**Sus scrofa FXYD domain-containing ion transport regulator (FXYD6)**

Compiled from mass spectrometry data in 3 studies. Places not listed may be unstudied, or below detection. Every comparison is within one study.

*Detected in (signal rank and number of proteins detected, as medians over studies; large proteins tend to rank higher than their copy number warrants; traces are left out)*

* caudate nucleus	no. 1200 of 5100 (1 study)
* cerebrospinal fluid	no. 480 of 740 (1 study)
* cerebral cortex	no. 2400 of 4600 (1 study)
* pancreatic ductal organoids	no. 4100 of 8300 (1 study)
* anterior pituitary cells	no. 3900 of 6400 (1 study)